## BT_0884, Outer membrane efflux protein oprM, Bacteroides thetaiotaomicron

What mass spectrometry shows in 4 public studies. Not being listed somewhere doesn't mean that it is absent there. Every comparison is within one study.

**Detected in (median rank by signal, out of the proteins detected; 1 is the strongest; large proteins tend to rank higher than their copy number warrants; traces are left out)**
- cultured cells	rank 770 of 1900 (1 study)

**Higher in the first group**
- glucose-6-phosphate dehydrogenase (BT1221) deletion vs wild type, in outer membrane vesicles from cultures of Bacteroides thetaiotaomicron VPI-5482: 9.2x (n=5)
- BT1221 (G6PDH) deletion vs wild type, in whole cells of Bacteroides thetaiotaomicron VPI-5482: 21x (n=6)
- rokA (glucokinase) deletion vs wild type, in whole cells of Bacteroides thetaiotaomicron VPI-5482: 22x (n=5)
- rokA deletion in ppGpp0 background vs ppGpp0 alone, in whole cells of Bacteroides thetaiotaomicron VPI-5482: 9.7x (n=6)

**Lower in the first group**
- bamH deletion vs wild type, in total membrane fraction of Bacteroides thetaiotaomicron VPI-5482 cultured anaerobically in rich medium: 1.9x (n=3)
- ppGpp0 in rokA deletion vs rokA deletion alone, in whole cells of Bacteroides thetaiotaomicron VPI-5482: 1.8x (n=5)